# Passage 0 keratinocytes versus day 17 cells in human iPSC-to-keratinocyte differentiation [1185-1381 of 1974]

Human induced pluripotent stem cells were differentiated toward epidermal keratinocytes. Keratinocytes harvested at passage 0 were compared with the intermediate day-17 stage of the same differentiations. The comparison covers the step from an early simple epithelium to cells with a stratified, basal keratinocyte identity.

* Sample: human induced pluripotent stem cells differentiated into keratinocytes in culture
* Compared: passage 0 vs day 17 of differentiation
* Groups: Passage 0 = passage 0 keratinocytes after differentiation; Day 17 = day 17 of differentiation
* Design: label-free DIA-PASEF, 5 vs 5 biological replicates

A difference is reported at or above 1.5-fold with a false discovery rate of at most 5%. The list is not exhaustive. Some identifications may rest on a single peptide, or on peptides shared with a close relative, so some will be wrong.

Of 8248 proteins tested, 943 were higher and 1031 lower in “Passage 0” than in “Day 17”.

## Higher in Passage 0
* DTWD1 – tRNA-uridine aminocarboxypropyltransferase 1: 1.8x, 3/3 agree
* DESI1 – Desumoylating isopeptidase 1: 1.8x, 3/3 agree
* DIP2A – Disco-interacting protein 2 homolog A: 1.8x, 5/5 agree
* CCNA2 – Cyclin-A2: 1.8x, 5/5 agree
* AMMECR1 – Nuclear protein AMMECR1: 1.8x, 5/5 agree
* KIF20A – Kinesin-like protein KIF20A: 1.8x, 5/5 agree
* LARP4 – La-related protein 4: 1.8x, 5/5 agree
* PXMP2 – Peroxisomal membrane protein 2: 1.8x, 4/4 agree
* ARMCX2 – Armadillo repeat-containing X-linked protein 2: 1.8x, 5/5 agree
* KIF22 – Kinesin-like protein KIF22: 1.8x, 5/5 agree
* UTP14A – U3 small nucleolar RNA-associated protein 14 homolog A: 1.8x, 5/5 agree
* UBXN2B – UBX domain-containing protein 2B: 1.8x, 5/5 agree
* METTL6 – tRNA N(3)-cytidine methyltransferase METTL6: 1.8x, 5/5 agree
* IRF2BP2 – Interferon regulatory factor 2-binding protein 2: 1.8x, 5/5 agree
* ZNF280C – Zinc finger protein 280C: 1.8x, 5/5 agree
* LMOD1 – Leiomodin-1: 1.8x, 5/5 agree
* DNAJB6 – DnaJ homolog subfamily B member 6: 1.8x, 5/5 agree
* MOB3B – MOB kinase activator 3B: 1.8x, 5/5 agree
* HEG1 – Protein HEG homolog 1: 1.8x, 5/5 agree
* NT5C3A – Cytosolic 5'-nucleotidase 3A: 1.8x, 5/5 agree
* LPIN3 – Phosphatidate phosphatase LPIN3: 1.8x, 5/5 agree
* TNFRSF10A – Tumor necrosis factor receptor superfamily member 10A: 1.8x, 5/5 agree
* ITPKB – Inositol-trisphosphate 3-kinase B: 1.8x, 5/5 agree
* SCRN3 – Secernin-3: 1.8x, 5/5 agree
* MARK1 – Serine/threonine-protein kinase MARK1: 1.8x, 5/5 agree
* UBA52 – Ubiquitin-ribosomal protein eL40 fusion protein: 1.7x, 5/5 agree
* INO80E – INO80 complex subunit E: 1.7x, 4/4 agree
* HMGN4 – High mobility group nucleosome-binding domain-containing protein 4: 1.7x, 4/5 agree
* FAT1 – Protocadherin Fat 1: 1.7x, 5/5 agree
* GDAP1 – Ganglioside-induced differentiation-associated protein 1: 1.7x, 5/5 agree
* RPL7L1 – Ribosomal protein uL30-like: 1.7x, 5/5 agree
* RECQL5 – ATP-dependent DNA helicase Q5: 1.7x, 5/5 agree
* TXLNG – Gamma-taxilin: 1.7x, 5/5 agree
* LIN54 – Protein lin-54 homolog: 1.7x, 5/5 agree
* ITM2B – Integral membrane protein 2B: 1.7x, 5/5 agree
* CNPY4 – Protein canopy homolog 4: 1.7x, 4/5 agree
* CAPN7 – Calpain-7: 1.7x, 5/5 agree
* NOC4L – Nucleolar complex protein 4 homolog: 1.7x, 5/5 agree
* NFRKB – Nuclear factor related to kappa-B-binding protein: 1.7x, 5/5 agree
* GID4 – Glucose-induced degradation protein 4 homolog: 1.7x, 5/5 agree
* POLR1E – DNA-directed RNA polymerase I subunit RPA49: 1.7x, 5/5 agree
* SMC4 – Structural maintenance of chromosomes protein 4: 1.7x, 5/5 agree
* WNK1 – Serine/threonine-protein kinase WNK1: 1.7x, 5/5 agree
* MCAM – Cell surface glycoprotein MUC18: 1.7x, 5/5 agree
* CDH3 – Cadherin-3: 1.7x, 5/5 agree
* KANK4 – KN motif and ankyrin repeat domain-containing protein 4: 1.7x, 5/5 agree
* ATG2A – Autophagy-related protein 2 homolog A: 1.7x, 4/4 agree
* IQCJ-SCHIP1/SCHIP1 – IQCJ-SCHIP1 readthrough transcript protein: 1.7x, 5/5 agree
* ZFAND1 – AN1-type zinc finger protein 1: 1.7x, 5/5 agree
* SCD – Stearoyl-CoA desaturase: 1.7x, 4/5 agree
* RSL24D1 – Probable ribosome biogenesis protein RLP24: 1.7x, 5/5 agree
* PNO1 – RNA-binding protein PNO1: 1.7x, 5/5 agree
* DMD – Dystrophin: 1.7x, 5/5 agree
* SFRP1 – Secreted frizzled-related protein 1: 1.7x, 4/4 agree
* PRXL2C – Peroxiredoxin-like 2C: 1.7x, 5/5 agree
* FADS1 – Acyl-CoA (8-3)-desaturase: 1.7x, 5/5 agree
* IBTK – Inhibitor of Bruton tyrosine kinase: 1.7x, 5/5 agree
* ITGA5 – Integrin alpha-5: 1.7x, 5/5 agree
* TEPSIN – AP-4 complex accessory subunit Tepsin: 1.7x, 5/5 agree
* PWWP2A – PWWP domain-containing protein 2A: 1.7x, 5/5 agree
* S100A16 – Protein S100-A16: 1.7x, 4/5 agree
* EHHADH – Peroxisomal bifunctional enzyme: 1.7x, 5/5 agree
* PCDHGB4 – Protocadherin gamma-B4: 1.7x, 5/5 agree
* C4orf33 – UPF0462 protein C4orf33: 1.7x, 5/5 agree
* TGFBR1 – TGF-beta receptor type-1: 1.7x, 5/5 agree
* PRR12 – Proline-rich protein 12: 1.7x, 5/5 agree
* NCOR2 – Nuclear receptor corepressor 2: 1.7x, 5/5 agree
* CALD1 – Caldesmon: 1.7x, 5/5 agree
* MCM5 – DNA replication licensing factor MCM5: 1.7x, 5/5 agree
* LPP – Lipoma-preferred partner: 1.7x, 5/5 agree
* MAST2 – Microtubule-associated serine/threonine-protein kinase 2: 1.7x, 4/4 agree
* POLA2 – DNA polymerase alpha subunit B: 1.7x, 5/5 agree
* ZWILCH – Protein zwilch homolog: 1.7x, 5/5 agree
* LCMT2 – tRNA wybutosine-synthesizing protein 4: 1.7x, 5/5 agree
* GTSE1 – G2 and S phase-expressed protein 1: 1.7x, 3/3 agree
* CTTN – Src substrate cortactin: 1.7x, 5/5 agree
* EME2 – Structure-specific endonuclease subunit EME2: 1.7x, 3/3 agree
* AP1S3 – AP-1 complex subunit sigma-3: 1.7x, 5/5 agree
* SP2 – Transcription factor Sp2: 1.7x, 5/5 agree
* ANAPC7 – Anaphase-promoting complex subunit 7: 1.7x, 5/5 agree
* DNM1 – Dynamin-1: 1.7x, 2/2 agree
* CRYAB – Alpha-crystallin B chain: 1.7x, 5/5 agree
* PCNT – Pericentrin: 1.7x, 5/5 agree
* ST6GALNAC2 – Alpha-N-acetylgalactosaminide alpha-2,6-sialyltransferase 2: 1.7x, 5/5 agree
* DNTTIP2 – Deoxynucleotidyltransferase terminal-interacting protein 2: 1.7x, 5/5 agree
* SLC7A5 – Large neutral amino acids transporter small subunit 1: 1.7x, 5/5 agree
* CD151 – CD151 antigen: 1.7x, 5/5 agree
* GINS3 – DNA replication complex GINS protein PSF3: 1.7x, 5/5 agree
* KIFC1 – Kinesin-like protein KIFC1: 1.7x, 5/5 agree
* TMEM70 – Transmembrane protein 70, mitochondrial: 1.7x, 5/5 agree
* TTK – Dual specificity protein kinase TTK: 1.7x, 5/5 agree
* PKP3 – Plakophilin-3: 1.7x, 5/5 agree
* SH3BP5L – SH3 domain-binding protein 5-like: 1.7x, 5/5 agree
* TRIM32 – E3 ubiquitin-protein ligase TRIM32: 1.7x, 5/5 agree
* AHDC1 – Transcription factor Gibbin: 1.7x, 5/5 agree
* ASCC1 – Activating signal cointegrator 1 complex subunit 1: 1.7x, 5/5 agree
* CLUH – Clustered mitochondria protein homolog: 1.7x, 5/5 agree
* PARP4 – Protein mono-ADP-ribosyltransferase PARP4: 1.7x, 5/5 agree

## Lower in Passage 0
* MCCC1 – Methylcrotonoyl-CoA carboxylase subunit alpha, mitochondrial: 1.8x, 5/5 agree
* CEMIP2 – Cell surface hyaluronidase CEMIP2: 1.8x, 5/5 agree
* PSMB6 – Proteasome subunit beta type-6: 1.8x, 5/5 agree
* FABP7 – Fatty acid-binding protein, brain: 1.8x, 3/3 agree
* USP43 – Ubiquitin carboxyl-terminal hydrolase 43: 1.8x, 5/5 agree
* HEXA – Beta-hexosaminidase subunit alpha: 1.8x, 5/5 agree
* ANKRD22 – Ankyrin repeat domain-containing protein 22: 1.8x, 5/5 agree
* RNF170 – E3 ubiquitin-protein ligase RNF170: 1.8x, 5/5 agree
* TMED8 – Protein TMED8: 1.8x, 5/5 agree
* PLBD2 – Putative phospholipase B-like 2: 1.8x, 5/5 agree
* RAB27B – Ras-related protein Rab-27B: 1.8x, 5/5 agree
* RUSF1 – RUS family member 1: 1.8x, 5/5 agree
* SCAMP2 – Secretory carrier-associated membrane protein 2: 1.8x, 5/5 agree
* TM9SF1 – Transmembrane 9 superfamily member 1: 1.8x, 5/5 agree
* TMEM245 – Transmembrane protein 245: 1.8x, 5/5 agree
* NAMPT – Nicotinamide phosphoribosyltransferase: 1.8x, 5/5 agree
* TNS3 – Tensin-3: 1.8x, 5/5 agree
* NIBAN2 – Protein Niban 2: 1.8x, 5/5 agree
* WWC1 – Protein KIBRA: 1.8x, 4/4 agree
* TFAP2C – Transcription factor AP-2 gamma: 1.8x, 5/5 agree
* ASAH1 – Acid ceramidase: 1.8x, 5/5 agree
* SRGAP2 – SLIT-ROBO Rho GTPase-activating protein 2: 1.8x, 5/5 agree
* SSBP1 – Single-stranded DNA-binding protein, mitochondrial: 1.8x, 5/5 agree
* CHST12 – Carbohydrate sulfotransferase 12: 1.8x, 4/4 agree
* ERCC8 – DNA excision repair protein ERCC-8: 1.8x, 4/4 agree
* IGFBP7 – Insulin-like growth factor-binding protein 7: 1.8x, 5/5 agree
* ECHS1 – Enoyl-CoA hydratase, mitochondrial: 1.8x, 5/5 agree
* TMED4 – Transmembrane emp24 domain-containing protein 4: 1.8x, 5/5 agree
* MPDZ – Multiple PDZ domain protein: 1.8x, 5/5 agree
* CLIP1 – CAP-Gly domain-containing linker protein 1: 1.8x, 5/5 agree
* ACADVL – Very long-chain specific acyl-CoA dehydrogenase, mitochondrial: 1.8x, 5/5 agree
* NUCB1 – Nucleobindin-1: 1.8x, 5/5 agree
* ERGIC1 – Endoplasmic reticulum-Golgi intermediate compartment protein 1: 1.8x, 5/5 agree
* GLUD2 – Glutamate dehydrogenase 2, mitochondrial: 1.8x, 2/2 agree
* SELENOF – Selenoprotein F: 1.8x, 5/5 agree
* GALE – UDP-glucose 4-epimerase: 1.8x, 5/5 agree
* TOMM34 – Mitochondrial import receptor subunit TOM34: 1.8x, 5/5 agree
* NUDT12 – NAD-capped RNA hydrolase NUDT12: 1.8x, 5/5 agree
* PTS – 6-pyruvoyl tetrahydrobiopterin synthase: 1.8x, 5/5 agree
* DRAP1 – Dr1-associated corepressor: 1.8x, 5/5 agree
* PTGR3 – Prostaglandin reductase 3: 1.8x, 5/5 agree
* REPIN1 – DNA-binding protein REPIN1: 1.8x, 5/5 agree
* NIPSNAP1 – Protein NipSnap homolog 1: 1.8x, 5/5 agree
* MFAP2 – Microfibrillar-associated protein 2: 1.8x, 5/5 agree
* PTGR2 – Prostaglandin reductase 2: 1.8x, 5/5 agree
* CXADR – Coxsackievirus and adenovirus receptor: 1.8x, 5/5 agree
* ARHGAP8 – Rho GTPase-activating protein 8: 1.8x, 5/5 agree
* ATP2B1 – Plasma membrane calcium-transporting ATPase 1: 1.8x, 5/5 agree
* SPTAN1 – Spectrin alpha chain, non-erythrocytic 1: 1.8x, 5/5 agree
* TEX264 – Testis-expressed protein 264: 1.8x, 5/5 agree
* GRAMD4 – GRAM domain-containing protein 4: 1.8x, 4/4 agree
* GUCY1B1 – Guanylate cyclase soluble subunit beta-1: 1.8x, 5/5 agree
* ENDOG – Endonuclease G, mitochondrial: 1.8x, 5/5 agree
* AGA – N(4)-(beta-N-acetylglucosaminyl)-L-asparaginase: 1.8x, 5/5 agree
* RAB43 – Ras-related protein Rab-43: 1.8x, 5/5 agree
* ARHGEF16 – Rho guanine nucleotide exchange factor 16: 1.8x, 5/5 agree
* NIBAN1 – Protein Niban 1: 1.8x, 5/5 agree
* PALS1 – Protein PALS1: 1.8x, 5/5 agree
* ARL4C – ADP-ribosylation factor-like protein 4C: 1.8x, 5/5 agree
* METTL21A – Protein N-lysine methyltransferase METTL21A: 1.8x, 4/4 agree
* TMUB2 – Transmembrane and ubiquitin-like domain-containing protein 2: 1.8x, 5/5 agree
* CAB39L – Calcium-binding protein 39-like: 1.8x, 5/5 agree
* TPP1 – Tripeptidyl-peptidase 1: 1.8x, 5/5 agree
* PPP2CA – Serine/threonine-protein phosphatase 2A catalytic subunit alpha isoform: 1.8x, 4/5 agree
* COQ5 – 2-methoxy-6-polyprenyl-1,4-benzoquinol methylase, mitochondrial: 1.8x, 5/5 agree
* RRAGB – Ras-related GTP-binding protein B: 1.8x, 5/5 agree
* GABARAPL1 – Gamma-aminobutyric acid receptor-associated protein-like 1: 1.8x, 5/5 agree
* STOM – Stomatin: 1.8x, 5/5 agree
* RFK – Riboflavin kinase: 1.8x, 5/5 agree
* KDELR1 – ER lumen protein-retaining receptor 1: 1.8x, 4/4 agree
* YBX2 – Y-box-binding protein 2: 1.8x, 5/5 agree
* ATP6V0A1 – V-type proton ATPase 116 kDa subunit a 1: 1.8x, 5/5 agree
* OAT – Ornithine aminotransferase, mitochondrial: 1.8x, 5/5 agree
* AKR1B1 – Aldo-keto reductase family 1 member B1: 1.7x, 5/5 agree
* WNT6 – Protein Wnt-6: 1.7x, 5/5 agree
* CA2 – Carbonic anhydrase 2: 1.7x, 5/5 agree
* DLG3 – Disks large homolog 3: 1.7x, 5/5 agree
* FBN2 – Fibrillin-2: 1.7x, 5/5 agree
* GZMB – Granzyme B: 1.7x, 2/2 agree
* RCC1 – Regulator of chromosome condensation: 1.7x, 5/5 agree
* BLOC1S5 – Biogenesis of lysosome-related organelles complex 1 subunit 5: 1.7x, 4/5 agree
* STK3 – Serine/threonine-protein kinase 3: 1.7x, 5/5 agree
* PYCR1 – Pyrroline-5-carboxylate reductase 1, mitochondrial: 1.7x, 5/5 agree
* SLC25A22 – Mitochondrial glutamate carrier 1: 1.7x, 5/5 agree
* TMEM106B – Transmembrane protein 106B: 1.7x, 5/5 agree
* HEBP1 – Heme-binding protein 1: 1.7x, 5/5 agree
* RAB5A – Ras-related protein Rab-5A: 1.7x, 5/5 agree
* TJP1 – Tight junction protein 1: 1.7x, 5/5 agree
* RAB5B – Ras-related protein Rab-5B: 1.7x, 5/5 agree
* AKR1A1 – Aldo-keto reductase family 1 member A1: 1.7x, 5/5 agree
* HABP4 – Intracellular hyaluronan-binding protein 4: 1.7x, 5/5 agree
* CYRIA – CYFIP-related Rac1 interactor A: 1.7x, 5/5 agree
* TLR3 – Toll-like receptor 3: 1.7x, 5/5 agree
* PLIN2 – Perilipin-2: 1.7x, 5/5 agree
* METTL17 – Ribosome assembly protein METTL17, mitochondrial: 1.7x, 3/3 agree
* ERP29 – Endoplasmic reticulum resident protein 29: 1.7x, 5/5 agree
* CDK2 – Cyclin-dependent kinase 2: 1.7x, 5/5 agree
* WNT5A/WNT5B – Protein Wnt-5a: 1.7x, 4/4 agree
* PLXNB1 – Plexin-B1: 1.7x, 5/5 agree